Metabolites identified in wild-type Vibrio cholerae N16961 cells

Wild-type Vibrio cholerae strain N16961, the reference strain for the El Tor cholera pathogen, was grown to late log phase in M9 minimal medium with glucose and casamino acids. Washed cells were extracted with cold methanol, and the small molecules were analysed by untargeted liquid chromatography–mass spectrometry on two column chemistries. The study used this strain as the reference for mutants unable to make the stringent-response alarmone (p)ppGpp or lacking the transcription factor DksA.

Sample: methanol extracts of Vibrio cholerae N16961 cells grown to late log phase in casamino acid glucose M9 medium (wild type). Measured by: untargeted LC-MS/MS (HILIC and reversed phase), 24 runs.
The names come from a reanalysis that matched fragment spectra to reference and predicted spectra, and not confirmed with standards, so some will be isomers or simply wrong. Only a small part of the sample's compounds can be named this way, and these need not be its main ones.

{"compound": "Pantothenic acid", "runs_identified_in": "24/24"}
{"compound": "Guanine", "runs_identified_in": "21/24"}
{"compound": "Glutamic acid", "runs_identified_in": "17/24"}
{"compound": "5'-Methylthioadenosine", "runs_identified_in": "12/24"}
{"compound": "Citric acid", "runs_identified_in": "12/24"}
{"compound": "Guanosine", "runs_identified_in": "12/24"}
{"compound": "Methionine", "runs_identified_in": "12/24"}
{"compound": "N-Acetylputrescine", "runs_identified_in": "12/24"}
{"compound": "Phenylalanine", "runs_identified_in": "12/24"}
{"compound": "Tryptophan", "runs_identified_in": "12/24"}
{"compound": "2-Keto-3-deoxygluconic acid", "runs_identified_in": "11/24"}
{"compound": "Citrulline", "runs_identified_in": "11/24"}
{"compound": "Histidine", "runs_identified_in": "11/24"}
{"compound": "N6-Succinyl-AMP", "runs_identified_in": "10/24"}
{"compound": "Cytosine", "runs_identified_in": "9/24"}
{"compound": "Glutamine", "runs_identified_in": "9/24"}
{"compound": "Nicotinamide", "runs_identified_in": "9/24"}
{"compound": "FMN", "runs_identified_in": "8/24"}
{"compound": "Putrescine", "runs_identified_in": "8/24"}
{"compound": "2,6-Diaminopimelic acid", "runs_identified_in": "6/24"}
{"compound": "Adenine", "runs_identified_in": "6/24"}
{"compound": "Arginine", "runs_identified_in": "6/24"}
{"compound": "Choline", "runs_identified_in": "6/24"}
{"compound": "dAMP", "runs_identified_in": "6/24"}
{"compound": "Malic acid", "runs_identified_in": "6/24"}
{"compound": "Pyridoxal 5'-phosphate", "runs_identified_in": "6/24"}
{"compound": "Spermidine", "runs_identified_in": "6/24"}
{"compound": "Spermine", "runs_identified_in": "6/24"}
{"compound": "TMP", "runs_identified_in": "6/24"}
{"compound": "Urocanic acid", "runs_identified_in": "6/24"}
{"compound": "Val-Glu", "runs_identified_in": "6/24"}
{"compound": "Aspartic acid", "runs_identified_in": "5/24"}
{"compound": "O-Succinyl-L-homoserine", "runs_identified_in": "5/24"}
{"compound": "Riboflavin", "runs_identified_in": "5/24"}
{"compound": "2-Oxoglutaric acid", "runs_identified_in": "4/24"}
{"compound": "3-Phenyllactic acid", "runs_identified_in": "4/24"}
{"compound": "N-Acetylhistidine", "runs_identified_in": "3/24"}
{"compound": "Proline", "runs_identified_in": "3/24"}
{"compound": "Suberic acid", "runs_identified_in": "3/24"}
{"compound": "4-Guanidinobutanoic acid", "runs_identified_in": "2/24"}
{"compound": "Azelaic acid", "runs_identified_in": "2/24"}
{"compound": "Hypoxanthine", "runs_identified_in": "2/24"}
{"compound": "IMP", "runs_identified_in": "2/24"}
{"compound": "Lumichrome", "runs_identified_in": "2/24"}

Polyamine metabolism is well represented, with putrescine, N-acetylputrescine and spermidine all identified. 2,6-Diaminopimelic acid, a peptidoglycan precursor in Gram-negative bacteria, is also present alongside flavins (FMN, riboflavin and its breakdown product lumichrome) and several nucleobases and nucleosides. Because the growth medium was supplemented with casamino acids, intracellular amino acid pools partly reflect uptake from the medium.